== Mus musculus Fat4, Protocadherin Fat 4 ==

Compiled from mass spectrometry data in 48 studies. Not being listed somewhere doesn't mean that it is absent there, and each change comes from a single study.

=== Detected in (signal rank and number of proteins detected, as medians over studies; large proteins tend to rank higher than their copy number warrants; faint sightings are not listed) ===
  embryo head — rank 410 of 7400 (1 study)
  back skin — rank 530 of 3600 (1 study)
  skin fibroblasts — rank 780 of 5400 (1 study)
  cortical GFP-negative cells — rank 680 of 3900 (2 studies, 57 to 1300)
  fibroblasts — rank 1500 of 7900 (1 study)
  blood plasma — rank 1200 of 2400 (1 study)
  cardiac outflow tract — rank 1900 of 6200 (1 study)
  forepaw — rank 1700 of 3500 (1 study)
  embryonic cerebral cortex — rank 2400 of 6200 (2 studies, 2100 to 2800)
  embryonic fibroblasts — rank 2700 of 6600 (10 studies, middle half 1700 to 3800)
  cortical neurons — rank 2900 of 6500 (4 studies, 1500 to 4100)
  neocortex — rank 2700 of 5100 (1 study)
  primary neurons — rank 3600 of 9200 (1 study)
  somites — rank 3400 of 7800 (1 study)
  tenocytes — rank 3100 of 6200 (1 study)
  cortical cultures (Mus musculus with Human alphaherpesvirus 1) — rank 2500 of 4100 (1 study)
  frontal cortex — rank 2600 of 4200 (1 study)
  cortical neurons (Mus musculus with West Nile virus) — rank 2900 of 4800 (1 study)
  hippocampus — rank 3500 of 7200 (2 studies, 3000 to 4100)
  thoracic aorta — rank 3800 of 7900 (1 study)
  cortical cultures — rank 2800 of 4200 (1 study)
  prefrontal cortex — rank 3200 of 5100 (1 study)
  glomeruli — rank 4500 of 9700 (1 study)
  retina — rank 4100 of 7300 (1 study)
  posterior presomitic mesoderm — rank 4400 of 7800 (1 study)
  blood myeloid cells — rank 4200 of 6000 (1 study)
  anterior presomitic mesoderm — rank 4900 of 7800 (1 study)
  hippocampal neurons — rank 5400 of 8000 (1 study)
  brain — rank 5900 of 9400 (1 study)
  kidney glomerulus — rank 5900 of 8800 (1 study)

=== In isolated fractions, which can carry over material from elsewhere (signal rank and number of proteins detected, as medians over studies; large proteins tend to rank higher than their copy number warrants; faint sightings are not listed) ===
  cortical neuron neurites, neurites — rank 840 of 4500 (1 study)
  pancreas, soluble fraction — rank 1100 of 4000 (1 study)

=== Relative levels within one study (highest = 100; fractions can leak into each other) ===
  dorsal root ganglion 100, sciatic nerve 11
  fractions of neural stem cells: nucleus 100, whole 40, cytosol 25

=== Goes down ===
  mouse 661W photoreceptor-derived cells | 50 uM H2O2 for 12 h vs untreated | 1.3x (n=3)
  cortex of E15.5 mouse embryos | Yamanaka factor induction (i4F-NES) vs control | 2.3x (n=4)

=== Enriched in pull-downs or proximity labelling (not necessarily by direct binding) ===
  primary hippocampal neurons from wild-type neonatal mice cultured to DIV12, biotinylated by antibody-guided proximity labeling | anti-IgLON5 antibody-induced IgLON5 cluster proximity labeling vs control IgG labeling | 4.9x (n=4)

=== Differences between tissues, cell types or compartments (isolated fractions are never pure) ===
  mouse neural stem cells | nucleus vs whole cell input | 2.3x higher (n=4)
  mouse neural stem cells | nucleus vs cytosol | 4x higher (n=4)
  Mus musculus | somites vs anterior PSM at timepoint 2 | 2.3x higher (n=4)

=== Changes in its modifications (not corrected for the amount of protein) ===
  S4878 phosphorylation (Q2PZL6): 3T3-L1 adipocytes differentiated in culture from fibroblasts | BCNU and auranofin (2 h) vs untreated, both without insulin | 2.5x lower (n=4)
  S4878 phosphorylation (Q2PZL6): quiescent primary lung fibroblasts from mice, grown to confluence in culture | 450 mOsm/l medium vs 350 mOsm/l control, both at 37 °C | 1.5x higher (n=2)
  S4878 phosphorylation (Q2PZL6): quiescent primary lung fibroblasts from mice, grown to confluence in culture | 32 °C vs 37 °C, both in 350 mOsm/l medium | 1.5x higher (n=2)
  Y4715 phosphotyrosine (Q2PZL6): mouse NMuMG mammary epithelial cells stably expressing the indicated construct | Fgfr2 lacking exon 18 vs full-length Fgfr2 | 2.7x lower (n=3)